== Homo sapiens FLJ10292 (Mago nashi protein) [A0A023T6R1] ==

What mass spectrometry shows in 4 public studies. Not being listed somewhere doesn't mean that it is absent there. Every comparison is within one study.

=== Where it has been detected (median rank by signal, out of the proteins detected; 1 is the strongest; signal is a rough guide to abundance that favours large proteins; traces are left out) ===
  T2 cells | rank 950 of 4700 (1 study)
  craniopharyngioma | rank 1000 of 5300 (1 study)
  coronary artery smooth muscle cells | rank 2100 of 3600 (2 studies, 1900 to 2300)